Oryza sativa Os07g0204500 (Os07g0204500 protein)

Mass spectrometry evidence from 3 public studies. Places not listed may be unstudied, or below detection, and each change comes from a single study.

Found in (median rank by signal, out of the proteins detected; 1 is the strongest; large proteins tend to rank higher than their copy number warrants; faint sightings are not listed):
- cultured cells — rank 610 of 1900 (1 study)
- seedling — rank 1900 of 4200 (1 study)
- shoot (Oryza sativa with Rhizoctonia solani) — rank 1900 of 4300 (1 study)
- shoot — rank 2000 of 4300 (1 study)